Title: lcb1 Serine palmitoyltransferase 1 in Schizosaccharomyces pombe

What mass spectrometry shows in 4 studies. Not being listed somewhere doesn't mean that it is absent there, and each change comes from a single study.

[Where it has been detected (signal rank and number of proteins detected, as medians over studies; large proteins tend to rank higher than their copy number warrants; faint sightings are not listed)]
- cultured cells — no. 700 of 1800 (4 studies, 470 to 880)

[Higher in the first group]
- thiamine (4 h, slp1 repression) vs 0 h — fission yeast p41-nmt1:slp1 cells grown in EMM — 1.7-fold (n=4)
- thiamine (5 h, slp1 repression) vs 0 h — fission yeast p41-nmt1:slp1 cells grown in EMM — 1.8-fold (n=4)
- thiamine (6 h, slp1 repression) vs 0 h — fission yeast p41-nmt1:slp1 cells grown in EMM — 2.1-fold (n=4)